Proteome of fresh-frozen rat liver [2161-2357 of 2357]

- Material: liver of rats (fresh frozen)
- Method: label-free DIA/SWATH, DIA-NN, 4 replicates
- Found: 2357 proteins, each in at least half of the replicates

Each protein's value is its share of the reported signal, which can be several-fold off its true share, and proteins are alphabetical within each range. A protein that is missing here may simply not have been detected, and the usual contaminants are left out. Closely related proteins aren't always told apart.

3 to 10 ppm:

| symbol | protein id | description |
| --- | --- | --- |
| Abcd2 | Q9QY44 | ATP-binding cassette sub-family D member 2 |
| Abcf3 | Q66H39 | ATP-binding cassette sub-family F member 3 |
| Adap2 | Q9JK15 | Arf-GAP with dual PH domain-containing protein 2 |
| Afg1l | Q32PX9 | AFG1-like ATPase |
| Afp | P02773 | Alpha-fetoprotein |
| Akap2 | Q5U301 | A-kinase anchor protein 2 |
| Arhgap35 | P81128 | Rho GTPase-activating protein 35 |
| Asap1 | Q1AAU6 | Arf-GAP with SH3 domain, ANK repeat and PH domain-containing protein 1 |
| Atg5 | Q3MQ06 | Autophagy protein 5 |
| Bcat1 | P54690 | Branched-chain-amino-acid aminotransferase, cytosolic |
| Ccdc43 | Q5BK07 | Coiled-coil domain-containing protein 43 |
| Cd82 | O70352 | CD82 antigen |
| Cd99l2 | Q8R1R5 | CD99 antigen-like protein 2 |
| Cdc123 | Q62834 | Translation initiation factor eIF2 assembly protein |
| Cdc73 | Q4V8C8 | Parafibromin |
| Cds2 | Q91XU8 | Phosphatidate cytidylyltransferase 2 |
| Celf2 | Q792H5 | CUGBP Elav-like family member 2 |
| Chp1 | P61023 | Calcineurin B homologous protein 1 |
| Cndp1 | Q66HG3 | Beta-Ala-His dipeptidase |
| Coq8b | Q6AY19 | Atypical kinase COQ8B, mitochondrial |
| Cpb2 | Q9EQV9 | Carboxypeptidase B2 |
| Cr1l | Q63135 | Complement component receptor 1-like protein |
| Cygb | Q921A4 | Cytoglobin |
| Cyp3a1/Cyp3a2 | P04800 | Cytochrome P450 3A1 |
| Dnajc8 | Q642C0 | DnaJ homolog subfamily C member 8 |
| Dpysl5 | Q9JHU0 | Dihydropyrimidinase-related protein 5 |
| Dtnb | P84060 | Dystrobrevin beta |
| Eif2b1 | Q64270 | Translation initiation factor eIF2B subunit alpha |
| Emb | O88775 | Embigin |
| Emd | Q63190 | Emerin |
| Enpp5 | P84039 | Ectonucleotide pyrophosphatase/phosphodiesterase family member 5 |
| Ensa | P60841 | Alpha-endosulfine |
| Epb41l5 | Q5FVG2 | Band 4.1-like protein 5 |
| Epm2a | Q91XQ2 | Laforin |
| Fam118b | Q4QQT2 | Protein FAM118B |
| Gfap | P47819 | Glial fibrillary acidic protein |
| Ggt5 | Q9QWE9 | Glutathione hydrolase 5 proenzyme |
| Git1 | Q9Z272 | ARF GTPase-activating protein GIT1 |
| Gja1 | P08050 | Gap junction alpha-1 protein |
| Gmfg | Q80T18 | Glia maturation factor gamma |
| Gpld1 | Q8R2H5 | Phosphatidylinositol-glycan-specific phospholipase D |
| Gripap1 | Q9JHZ4 | GRIP1-associated protein 1 |
| Grwd1 | Q5XI13 | Glutamate-rich WD repeat-containing protein 1 |
| Gsk3a | P18265 | Glycogen synthase kinase-3 alpha |
| Gtf2b | P62916 | Transcription initiation factor IIB |
| Gtf2f2 | Q01750 | General transcription factor IIF subunit 2 |
| Gtpbp4 | Q99P77 | GTP-binding protein 4 |
| H2ac18 | P0CC09 | Histone H2A type 2-A |
| Habp4 | A1L1K8 | Intracellular hyaluronan-binding protein 4 |
| Hcfc2 | Q5RKG2 | Host cell factor 2 |
| Hikeshi | Q5M808 | Protein Hikeshi |
| Hpcal1 | P62749 | Hippocalcin-like protein 1 |
| Itfg1 | Q8R4E1 | T-cell immunomodulatory protein |
| Lamb2 | P15800 | Laminin subunit beta-2 |
| Larp7 | Q5XI01 | La-related protein 7 |
| Lcmt1 | Q6P4Z6 | Leucine carboxyl methyltransferase 1 |
| Lgals2 | Q9Z144 | Galectin-2 |
| Lipc | P07867 | Hepatic triacylglycerol lipase |
| Llgl1 | Q8K4K5 | Lethal(2) giant larvae protein homolog 1 |
| Magmas-ps1 | Q6EIX2 | Mitochondrial import inner membrane translocase subunit TIM16 |
| Minpp1 | O35217 | Multiple inositol polyphosphate phosphatase 1 |
| Mrpl11 | Q5XIE3 | Large ribosomal subunit protein uL11m |
| Mt2 | P04355 | Metallothionein-2 |
| Mta1 | Q62599 | Metastasis-associated protein MTA1 |
| Nadsyn1 | Q812E8 | Glutamine-dependent NAD(+) synthetase |
| Ndufaf7 | Q5XI79 | Protein arginine methyltransferase NDUFAF7, mitochondrial |
| Nid2 | B5DFC9 | Nidogen-2 |
| Nt5c3b | Q6AYP7 | 7-methylguanosine phosphate-specific 5'-nucleotidase |
| Nup54 | P70582 | Nuclear pore complex protein Nup54 |
| Ogfr | Q9QXY4 | Opioid growth factor receptor |
| P4ha1 | P54001 | Prolyl 4-hydroxylase subunit alpha-1 |
| Pals1 | B4F7E7 | Protein PALS1 |
| Patj | F1MAD2 | InaD-like protein |
| Pelo | Q5XIP1 | Protein pelota homolog |
| Pi4k2a | Q99M64 | Phosphatidylinositol 4-kinase type 2-alpha |
| Plcd1 | P10688 | 1-phosphatidylinositol 4,5-bisphosphate phosphodiesterase delta-1 |
| Prkacb | P68182 | cAMP-dependent protein kinase catalytic subunit beta |
| Proc | P31394 | Vitamin K-dependent protein C |
| Prune1 | Q6AYG3 | Exopolyphosphatase PRUNE1 |
| Ptp4a2/Ptp4a1 | Q6P9X4 | Protein tyrosine phosphatase type IVA 2 |
| Q6AY72 | Q6AY72 | UPF0449 protein C19orf25 homolog |
| Rab12 | P35284 | Ras-related protein Rab-12 |
| Rab13 | P35286 | Ras-related protein Rab-13 |
| Rab31 | Q6GQP4 | Ras-related protein Rab-31 |
| Rae1 | Q3SWS8 | mRNA export factor |
| Rbm4b | Q64LC9 | RNA-binding protein 4B |
| Rdh10 | Q80ZF7 | Retinol dehydrogenase 10 |
| Ric8a | Q80ZG1 | Chaperone Ric-8A |
| Rph3a | P47709 | Rabphilin-3A |
| Rxra | Q05343 | Retinoic acid receptor RXR-alpha |
| Samd4a | B5DF21 | Protein Smaug homolog 1 |
| Sart1 | Q5XIW8 | U4/U6.U5 tri-snRNP-associated protein 1 |
| Sdc4 | P34901 | Syndecan-4 |
| Sgip1 | P0DJJ3 | SH3-containing GRB2-like protein 3-interacting protein 1 |
| Sh3glb2 | Q5PPJ9 | Endophilin-B2 |
| Shank3 | Q9JLU4 | SH3 and multiple ankyrin repeat domains protein 3 |
| Slc16a7 | Q63344 | Monocarboxylate transporter 2 |
| Slc1a6 | O35921 | Excitatory amino acid transporter 4 |
| Slc22a23 | Q9QZG1 | Solute carrier family 22 member 23 |
| Slc23a1 | Q9WTW7 | Solute carrier family 23 member 1 |
| Slc4a3 | P23348 | Anion exchange protein 3 |
| Smad5 | Q9R1V3 | Mothers against decapentaplegic homolog 5 |
| Smarca4 | Q8K1P7 | SWI/SNF-related matrix-associated actin-dependent regulator of chromatin subfamily A member 4 |
| Snapin | P60192 | SNARE-associated protein Snapin |
| Spata32 | Q66H17 | Spermatogenesis-associated protein 32 |
| Sqstm1 | O08623 | Sequestosome-1 |
| Srgap2 | D4A208 | SLIT-ROBO Rho GTPase-activating protein 2 |
| Stx8 | Q9Z2Q7 | Syntaxin-8 |
| Tbrg4 | Q5M9G9 | FAST kinase domain-containing protein 4 |
| Timm21 | Q5U2X7 | Mitochondrial import inner membrane translocase subunit Tim21 |
| Top1mt/Top1 | Q6IM78 | DNA topoisomerase I, mitochondrial |
| Tor1a | Q68G38 | Torsin-1A |
| Tpst1 | Q3KR92 | Protein-tyrosine sulfotransferase 1 |
| Trappc4 | Q69BT7 | Trafficking protein particle complex subunit 4 |
| Tubb2b | Q3KRE8 | Tubulin beta-2B chain |
| Ubac1 | Q5XIR9 | Ubiquitin-associated domain-containing protein 1 |
| Ube2g1 | P62255 | Ubiquitin-conjugating enzyme E2 G1 |
| Ublcp1 | Q5FWT7 | Ubiquitin-like domain-containing CTD phosphatase 1 |
| Ufsp2 | Q5XIB4 | Ufm1-specific protease 2 |
| Usp19 | Q6J1Y9 | Ubiquitin carboxyl-terminal hydrolase 19 |
| Wdr5 | Q498M4 | WD repeat-containing protein 5 |
| Xpnpep3 | B5DEQ3 | Xaa-Pro aminopeptidase 3 |
| Yars2 | Q5I0L3 | Tyrosine--tRNA ligase, mitochondrial |
| Zfand6 | Q6DGF4 | AN1-type zinc finger protein 6 |

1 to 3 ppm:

| gene name | protein id | name |
| --- | --- | --- |
| Arrb1 | P29066 | Beta-arrestin-1 |
| Bloc1s1 | D3ZKU7 | Biogenesis of lysosome-related organelles complex 1 subunit 1 |
| Carm1 | Q4AE70 | Histone-arginine methyltransferase CARM1 |
| Ccdc65 | Q5XIJ8 | Dynein regulatory complex subunit 2 |
| Cdk9 | Q641Z4 | Cyclin-dependent kinase 9 |
| Cfd | P32038 | Complement factor D |
| Ddah2 | Q6MG60 | Putative hydrolase DDAH2 |
| Dlg4 | P31016 | Disks large homolog 4 |
| Dnajc10 | Q498R3 | DnaJ homolog subfamily C member 10 |
| Epdr1 | Q5XII0 | Mammalian ependymin-related protein 1 |
| Exoc2 | O54921 | Exocyst complex component 2 |
| F13a1 | O08619 | Coagulation factor XIII A chain |
| Fbln5 | Q9WVH8 | Fibulin-5 |
| Fen1 | Q5XIP6 | Flap endonuclease 1 |
| Fnbp1 | Q8R511 | Formin-binding protein 1 |
| Ftsj3 | Q5RJT2 | pre-rRNA 2'-O-ribose RNA methyltransferase FTSJ3 |
| Gimap4 | Q8K3K9 | GTPase IMAP family member 4 |
| Gpcpd1 | Q80VJ4 | Glycerophosphocholine phosphodiesterase GPCPD1 |
| Gsk3b | P18266 | Glycogen synthase kinase-3 beta |
| Gtf2a1 | O08949 | Transcription initiation factor IIA subunit 1 |
| Gtf2f1 | Q6AY96 | General transcription factor IIF subunit 1 |
| Huwe1 | P51593 | E3 ubiquitin-protein ligase HUWE1 |
| Itpr2 | P29995 | Inositol 1,4,5-trisphosphate-gated calcium channel ITPR2 |
| Kank2 | D3ZD05 | KN motif and ankyrin repeat domain-containing protein 2 |
| Madd | O08873 | MAP kinase-activating death domain protein |
| Magi1 | Q4L1J4 | Membrane-associated guanylate kinase, WW and PDZ domain-containing protein 1 |
| Mapre2 | Q3B8Q0 | Microtubule-associated protein RP/EB family member 2 |
| Mff | Q4KM98 | Mitochondrial fission factor |
| Mindy1 | Q5BJQ2 | Ubiquitin carboxyl-terminal hydrolase MINDY-1 |
| Mlst8 | Q9Z2K5 | Target of rapamycin complex subunit LST8 |
| Mre11 | Q9JIM0 | Double-strand break repair protein MRE11 |
| Mrpl41 | Q5BJX1 | Large ribosomal subunit protein mL41 |
| Myadm | Q6VBQ5 | Myeloid-associated differentiation marker |
| Naa25 | Q6QI44 | N-alpha-acetyltransferase 25, NatB auxiliary subunit |
| Ndel1 | Q78PB6 | Nuclear distribution protein nudE-like 1 |
| Orc4 | Q6P9Z8 | Origin recognition complex subunit 4 |
| Pank4 | Q923S8 | 4'-phosphopantetheine phosphatase |
| Pdpk1 | O55173 | 3-phosphoinositide-dependent protein kinase 1 |
| Phaf1 | O08654 | Phagosome assembly factor 1 |
| Pip4p1 | Q5PPM8 | Type 1 phosphatidylinositol 4,5-bisphosphate 4-phosphatase |
| Pkn1 | Q63433 | Serine/threonine-protein kinase N1 |
| Pole3 | Q642A5 | DNA polymerase epsilon subunit 3 |
| Polr2e | B0BNE2 | DNA-directed RNA polymerases I, II, and III subunit RPABC1 |
| Ptpn23 | O88902 | Tyrosine-protein phosphatase non-receptor type 23 |
| Rab27b | Q99P74 | Ras-related protein Rab-27B |
| Rab3gap1 | P69735 | Rab3 GTPase-activating protein catalytic subunit |
| Rbms1 | Q5PQP1 | RNA-binding motif, single-stranded-interacting protein 1 |
| Rfc2 | Q641W4 | Replication factor C subunit 2 |
| Rnf40 | Q8CJB9 | E3 ubiquitin-protein ligase BRE1B |
| Rock2 | Q62868 | Rho-associated protein kinase 2 |
| Rpa2 | Q63528 | Replication protein A 32 kDa subunit |
| Septin12 | Q4V8G5 | Septin-12 |
| Sh2b1 | Q62985 | SH2B adapter protein 1 |
| Smarce1 | Q56A18 | SWI/SNF-related matrix-associated actin-dependent regulator of chromatin subfamily E member 1 |
| Smn1 | O35876 | Survival motor neuron protein |
| Sparc | P16975 | SPARC |
| Tbce | Q5FVQ9 | Tubulin-specific chaperone E |
| Thoc5 | Q68FX7 | THO complex subunit 5 homolog |
| Trafd1 | Q99MM4 | TRAF-type zinc finger domain-containing protein 1 |
| Trmu | B1WC37 | Mitochondrial tRNA-specific 2-thiouridylase 1 |
| Ttc19 | D4A6D7 | Tetratricopeptide repeat protein 19, mitochondrial |
| Tubg1 | P83888 | Tubulin gamma-1 chain |
| Vipas39 | Q5PQN6 | Spermatogenesis-defective protein 39 homolog |
| Vps33b | Q63616 | Vacuolar protein sorting-associated protein 33B |
| Vps52 | O55166 | Vacuolar protein sorting-associated protein 52 homolog |
| Wdr44 | Q9R037 | WD repeat-containing protein 44 |
| Ythdc1 | Q9QY02 | YTH domain-containing protein 1 |
| Zc3h18 | Q6TQE1 | Zinc finger CCCH domain-containing protein 18 |

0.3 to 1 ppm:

| gene | protein id | description |
| --- | --- | --- |
| Adprh | Q02589 | ADP-ribosylhydrolase ARH1 |
| Ccdc91 | Q6AY97 | Coiled-coil domain-containing protein 91 |
| Dpysl3 | Q62952 | Dihydropyrimidinase-related protein 3 |
| Mrpl2 | Q498T4 | Large ribosomal subunit protein uL2m |
| Mrps31 | B0BN56 | Small ribosomal subunit protein mS31 |